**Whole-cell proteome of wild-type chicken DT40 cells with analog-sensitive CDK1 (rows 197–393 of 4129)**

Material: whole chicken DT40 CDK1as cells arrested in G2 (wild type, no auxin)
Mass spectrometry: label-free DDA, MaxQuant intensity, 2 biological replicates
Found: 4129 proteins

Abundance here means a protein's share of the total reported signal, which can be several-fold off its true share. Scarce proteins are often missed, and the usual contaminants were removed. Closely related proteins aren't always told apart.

| Rank | Gene | Name | Abundance (%) |
| --- | --- | --- | --- |
| 197 | EIF3B | Eukaryotic translation initiation factor 3 subunit B | 0.094 |
| 198 | SEPTIN7 | Septin-7 | 0.093 |
| 199 | ABCF2 | ATP binding cassette subfamily F member 2 | 0.093 |
| 200 | NACA | Nascent polypeptide-associated complex alpha subunit | 0.093 |
| 201 | STIP1 | Stress-induced-phosphoprotein 1 | 0.093 |
| 202 | COPG1 | Coatomer subunit gamma | 0.093 |
| 203 | ACO2 | Aconitate hydratase, mitochondrial | 0.092 |
| 204 | HSP90AB1 | Heat shock cognate protein HSP 90-beta | 0.092 |
| 205 | A0A8V0XUB8 | RNA-directed DNA polymerase | 0.091 |
| 206 | PPP1CA | Serine/threonine-protein phosphatase | 0.091 |
| 207 | CLIC2 | Chloride intracellular channel protein | 0.091 |
| 208 | G3BP1 | G3BP stress granule assembly factor 1 | 0.09 |
| 209 | RCC1 | Regulator of chromosome condensation 1 | 0.09 |
| 210 | HNRNPA1 | Heteroous nuclear ribonucleoprotein A1 | 0.09 |
| 211 | ACTR3 | Actin-related protein 3 | 0.09 |
| 212 | HMGB1 | High mobility group protein B1 | 0.088 |
| 213 | PSMD13 | 26S proteasome non-ATPase regulatory subunit 13 | 0.088 |
| 214 | SNRNP200 | Activating signal cointegrator 1 complex subunit 3 | 0.088 |
| 215 | USP5 | Ubiquitin carboxyl-terminal hydrolase | 0.088 |
| 216 | NQO1 | NAD(P)H dehydrogenase [quinone] 1 | 0.088 |
| 217 | UQCRC2 | Ubiquinol-cytochrome c reductase core protein 2 | 0.087 |
| 218 | COPA | Coatomer subunit alpha | 0.087 |
| 219 | RPS10 | Ribosomal protein S10 | 0.087 |
| 220 | TOP1 | DNA topoisomerase I | 0.086 |
| 221 | PTBP1 | Polypyrimidine tract-binding protein 1 | 0.086 |
| 222 | NFS1 | cysteine desulfurase | 0.085 |
| 223 | HK1 | hexokinase | 0.084 |
| 224 | RPL36 | Large ribosomal subunit protein eL36 | 0.084 |
| 225 | VPS35 | Vacuolar protein sorting-associated protein 35 | 0.084 |
| 226 | SLC25A4 | ADP/ATP translocase | 0.084 |
| 227 | IPO7 | Importin 7 | 0.083 |
| 228 | XPO5 | Exportin 5 | 0.082 |
| 229 | FARSB | Phenylalanine--tRNA ligase beta subunit | 0.082 |
| 230 | SFPQ | Splicing factor proline and glutamine rich | 0.082 |
| 231 | HNRNPH3 | Heteroous nuclear ribonucleoprotein H3 | 0.081 |
| 232 | PSMD7 | Proteasome 26S subunit, non-ATPase 7 | 0.081 |
| 233 | NCAPD2 | Condensin complex subunit 1 | 0.081 |
| 234 | MTHFD1L | formate--tetrahydrofolate ligase | 0.08 |
| 235 | EIF3E | Eukaryotic translation initiation factor 3 subunit E | 0.08 |
| 236 | MKI67 | FHA domain-containing protein | 0.08 |
| 237 | SERBP1 | SERPINE1 mRNA binding protein 1 | 0.08 |
| 238 | TUBA5 | Tubulin alpha-8 chain | 0.08 |
| 239 | RPL32 | 60S ribosomal protein L32 | 0.079 |
| 240 | HYOU1 | Hypoxia up-regulated protein 1 | 0.078 |
| 241 | AARS1 | Alanine--tRNA ligase | 0.078 |
| 242 | MRI1 | Methylthioribose-1-phosphate isomerase | 0.078 |
| 243 | DDX21 | RNA helicase | 0.078 |
| 244 | RPL23A | Ribosomal protein L23a | 0.078 |
| 245 | EEF1D | Elongation factor 1-delta | 0.078 |
| 246 | RPL38 | Large ribosomal subunit protein eL38 | 0.077 |
| 247 | TNPO1 | Transportin 1 | 0.077 |
| 248 | PRPF19 | Pre-mRNA-processing factor 19 | 0.076 |
| 249 | EIF2S1 | Eukaryotic translation initiation factor 2 subunit 1 | 0.075 |
| 250 | CYP51A1 | Lanosterol 14-alpha demethylase | 0.075 |
| 251 | BZW2 | eIF5-mimic protein 1 | 0.075 |
| 252 | EFTUD2 | 116 kDa U5 small nuclear ribonucleoprotein component | 0.074 |
| 253 | PSMD11 | 26S proteasome non-ATPase regulatory subunit 11 | 0.074 |
| 254 | DHX15 | RNA helicase | 0.073 |
| 255 | SLC37A4 | Small ribosomal subunit protein eS25 | 0.073 |
| 256 | A0A8V1AAU9 | Glycine--tRNA ligase | 0.073 |
| 257 | GMPS | GMP synthase (glutamine-hydrolyzing) | 0.073 |
| 258 | RARS1 | Arginine--tRNA ligase, cytoplasmic | 0.072 |
| 259 | H2AFZ/H2AZ2 | Histone H2A.Z | 0.072 |
| 260 | USP14 | Ubiquitin carboxyl-terminal hydrolase | 0.071 |
| 261 | NCBP1 | Nuclear cap-binding protein subunit 1 | 0.071 |
| 262 | MACF1 | Microtubule actin crosslinking factor 1 | 0.07 |
| 263 | ANP32B | Acidic leucine-rich nuclear phosphoprotein 32 family member B | 0.069 |
| 264 | CSNK2A1 | Casein kinase II subunit alpha | 0.069 |
| 265 | DDX1 | ATP-dependent RNA helicase DDX1 | 0.068 |
| 266 | NUDC | Nuclear migration protein nudC | 0.068 |
| 267 | PGD | 6-phosphogluconate dehydrogenase, decarboxylating | 0.068 |
| 268 | USP10 | Ubiquitin carboxyl-terminal hydrolase 10 | 0.067 |
| 269 | SDHA | Succinate dehydrogenase [ubiquinone] flavoprotein subunit, mitochondrial | 0.067 |
| 270 | CDK1 | Cyclin-dependent kinase 1 | 0.067 |
| 271 | PSMC5 | 26S proteasome regulatory subunit 8 | 0.066 |
| 272 | RPS26 | 40S ribosomal protein S26 | 0.066 |
| 273 | FAM120C | Family with sequence similarity 120A | 0.066 |
| 274 | IARS | isoleucine--tRNA ligase | 0.066 |
| 275 | HDLBP | Vigilin | 0.066 |
| 276 | NPM3 | Nucleophosmin/nucleoplasmin 3 | 0.066 |
| 277 | SEPTIN9 | Septin 9 | 0.066 |
| 278 | FDPS | Farnesyl pyrophosphate synthase | 0.065 |
| 279 | RPL21 | 60S ribosomal protein L21 | 0.065 |
| 280 | PSMD3 | Proteasome 26S subunit, non-ATPase 3 | 0.065 |
| 281 | HEATR1 | HEAT repeat-containing protein 1 | 0.064 |
| 282 | THOP1 | Thimet oligopeptidase | 0.064 |
| 283 | CSDE1 | Cold shock domain containing E1 | 0.064 |
| 284 | EIF4G2 | Eukaryotic translation initiation factor 4 gamma 2 | 0.064 |
| 285 | MATR3 | Matrin 3 | 0.063 |
| 286 | ANP32A | Acidic leucine-rich nuclear phosphoprotein 32 family member | 0.063 |
| 287 | NUP210 | Nucleoporin 210 | 0.063 |
| 288 | IDI2 | isopentenyl-diphosphate Delta-isomerase | 0.063 |
| 289 | RPL31 | Large ribosomal subunit protein eL31 | 0.063 |
| 290 | NUP205 | Nucleoporin 205 | 0.063 |
| 291 | EIF3D | Eukaryotic translation initiation factor 3 subunit D | 0.062 |
| 292 | FARSA | Phenylalanine--tRNA ligase alpha subunit | 0.062 |
| 293 | KHSRP | Far upstream element-binding protein 2 | 0.062 |
| 294 | H2AFX | Histone H2A | 0.061 |
| 295 | DDX6 | Probable ATP-dependent RNA helicase DDX6 | 0.061 |
| 296 | PRMT5 | Protein arginine N-methyltransferase 5 | 0.061 |
| 297 | EIF3L | Eukaryotic translation initiation factor 3 subunit L | 0.06 |
| 298 | RRP12 | Ribosomal RNA processing 12 homolog | 0.06 |
| 299 | RPL35 | Large ribosomal subunit protein uL29 | 0.06 |
| 300 | SLC25A13 | Solute carrier family 25 member 13 | 0.06 |
| 301 | NAA15 | N-alpha-acetyltransferase 15, NatA auxiliary subunit | 0.06 |
| 302 | MYBBP1A | MYB binding protein 1a | 0.059 |
| 303 | SET | SET nuclear proto-onco | 0.059 |
| 304 | RAC1 | Ras-related C3 botulinum toxin substrate 1 | 0.059 |
| 305 | RPS24 | 40S ribosomal protein S24 | 0.059 |
| 306 | EIF3I | Eukaryotic translation initiation factor 3 subunit I | 0.059 |
| 307 | SEC23A | Protein transport protein Sec23A | 0.059 |
| 308 | PLK1 | Serine/threonine-protein kinase PLK | 0.059 |
| 309 | INPP5D | phosphatidylinositol-3,4,5-trisphosphate 5-phosphatase | 0.058 |
| 310 | LARS | leucine--tRNA ligase | 0.058 |
| 311 | CNOT1 | CCR4-NOT transcription complex subunit 1 | 0.058 |
| 312 | MAT2L2 | S-adenosylmethionine synthase | 0.058 |
| 313 | ETFA | Electron transfer flavoprotein subunit alpha | 0.058 |
| 314 | CACYBP | Calcyclin-binding protein | 0.058 |
| 315 | EIF5A1 | Eukaryotic translation initiation factor 5A-1 | 0.058 |
| 316 | DNAJA2 | DnaJ heat shock protein family (Hsp40) member A2 | 0.058 |
| 317 | PYCR1 | Pyrroline-5-carboxylate reductase | 0.058 |
| 318 | UQCRC1 | Ubiquinol-cytochrome c reductase core protein 1 | 0.057 |
| 319 | HSPH1 | Heat shock protein 105 kDa | 0.056 |
| 320 | ST13 | Hsc70-interacting protein | 0.056 |
| 321 | XPO7 | Exportin-7 | 0.056 |
| 322 | MDH1 | Malate dehydrogenase, cytoplasmic | 0.056 |
| 323 | LONP1 | Lon protease homolog, mitochondrial | 0.055 |
| 324 | ATP5C1 | ATP synthase subunit gamma | 0.055 |
| 325 | DOCK2 | Dedicator of cytokinesis 2 | 0.055 |
| 326 | EIF3F | Eukaryotic translation initiation factor 3 subunit F | 0.055 |
| 327 | PPA1 | Inorganic pyrophosphatase | 0.055 |
| 328 | HNRNPR | Heteroous nuclear ribonucleoprotein R | 0.054 |
| 329 | LSS | Terpene cyclase/mutase family member | 0.053 |
| 330 | ADSL | Adenylosuccinate lyase | 0.053 |
| 331 | TPX2 | TPX2, microtubule nucleation factor | 0.053 |
| 332 | OGT | UDP-N-acetylglucosamine--peptide N-acetylglucosaminyltransferase 110 kDa subunit | 0.053 |
| 333 | MMS19 | MMS19 nucleotide excision repair protein | 0.053 |
| 334 | EIF3M | Eukaryotic translation initiation factor 3 subunit M | 0.052 |
| 335 | SEPTIN2 | Septin | 0.052 |
| 336 | SRSF1 | Serine/arginine-rich splicing factor 1 | 0.052 |
| 337 | NUDT21 | Cleavage and polyadenylation specificity factor subunit 5 | 0.052 |
| 338 | RANGAP1 | Ran GTPase activating protein 1 | 0.052 |
| 339 | MT-CO2 | Cytochrome c oxidase subunit 2 | 0.052 |
| 340 | PPID | peptidylprolyl isomerase | 0.052 |
| 341 | CLUH | Clustered mitochondria protein homolog | 0.052 |
| 342 | PSMD12 | Proteasome 26S subunit, non-ATPase 12 | 0.051 |
| 343 | BTAF1 | B-TFIID TATA-box binding protein associated factor 1 | 0.051 |
| 344 | ACTR2 | Actin-related protein 2 | 0.051 |
| 345 | CHD4 | DNA helicase | 0.051 |
| 346 | PSMC2 | 26S proteasome regulatory subunit 7 | 0.051 |
| 347 | PSMC6 | Proteasome 26S subunit, ATPase 6 | 0.051 |
| 348 | LOC107050492 | glutathione transferase | 0.051 |
| 349 | AP2A2 | AP-2 complex subunit alpha | 0.051 |
| 350 | AP2B1 | AP complex subunit beta | 0.051 |
| 351 | EEF1B | Elongation factor 1-beta | 0.051 |
| 352 | BDH1 | D-beta-hydroxybutyrate dehydrogenase, mitochondrial | 0.051 |
| 353 | SNRPD2 | Small nuclear ribonucleoprotein Sm D2 | 0.05 |
| 354 | SRSF6 | Serine and arginine rich splicing factor 6 | 0.05 |
| 355 | KTN1 | Kinectin | 0.05 |
| 356 | PSMB5 | Proteasome subunit beta type-5 | 0.05 |
| 357 | NONO | Non-POU domain containing, octamer-binding | 0.05 |
| 358 | NARS | Asparagine--tRNA ligase, cytoplasmic | 0.05 |
| 359 | ILF2 | Interleukin enhancer binding factor 2 | 0.049 |
| 360 | MTDH | Metadherin | 0.049 |
| 361 | EIF5A2 | Eukaryotic translation initiation factor 5A-2 | 0.049 |
| 362 | FH | Fumarate hydratase, mitochondrial | 0.049 |
| 363 | IPO9 | Importin 9 | 0.048 |
| 364 | IQGAP3 | IQ motif containing GTPase activating protein 1 | 0.048 |
| 365 | ACTB | Actin, cytoplasmic 1 | 0.048 |
| 366 | RPL30 | Large ribosomal subunit protein eL30 | 0.048 |
| 367 | EIF3G | Eukaryotic translation initiation factor 3 subunit G | 0.048 |
| 368 | SNRPD3 | Small nuclear ribonucleoprotein Sm D3 | 0.047 |
| 369 | YWHAQ | 14-3-3 protein theta | 0.047 |
| 370 | EIF2B | Eukaryotic translation initiation factor 2 subunit 2 | 0.047 |
| 371 | MVD | Diphosphomevalonate decarboxylase | 0.047 |
| 372 | SMC2 | Structural maintenance of chromosomes protein 2 | 0.047 |
| 373 | TPR | Nucleoprotein TPR | 0.046 |
| 374 | CDC37 | Hsp90 co-chaperone Cdc37 | 0.046 |
| 375 | PUF60 | Poly(U) binding splicing factor 60 | 0.046 |
| 376 | HADHB | Trifunctional enzyme subunit beta, mitochondrial | 0.046 |
| 377 | RPN2 | Dolichyl-diphosphooligosaccharide--protein glycosyltransferase subunit 2 | 0.046 |
| 378 | RPA1 | Replication protein A 70 kDa DNA-binding subunit | 0.046 |
| 379 | ADA | Adenosine deaminase | 0.046 |
| 380 | TRAP1 | TNF receptor associated protein 1 | 0.046 |
| 381 | TBRG4 | FAST kinase domain-containing protein 4 | 0.046 |
| 382 | IMMT | MICOS complex subunit MIC60 | 0.046 |
| 383 | PDIA4 | Protein disulfide-isomerase A4 | 0.046 |
| 384 | PSMA6 | Proteasome subunit alpha type | 0.046 |
| 385 | RPLP1 | Large ribosomal subunit protein P1 | 0.045 |
| 386 | MVP | Major vault protein | 0.045 |
| 387 | PSMA7 | Proteasome subunit alpha type-7 | 0.045 |
| 388 | PGK2 | Phosphoglycerate kinase | 0.045 |
| 389 | RPLP2 | Large ribosomal subunit protein P2 | 0.045 |
| 390 | SF3A3 | Splicing factor 3a subunit 3 | 0.045 |
| 391 | AHSA1 | Activator of HSP90 ATPase activity 1 | 0.045 |
| 392 | TXNDC5 | protein disulfide-isomerase | 0.045 |
| 393 | NAP1L1 | Nucleosome assembly protein 1 like 1 | 0.045 |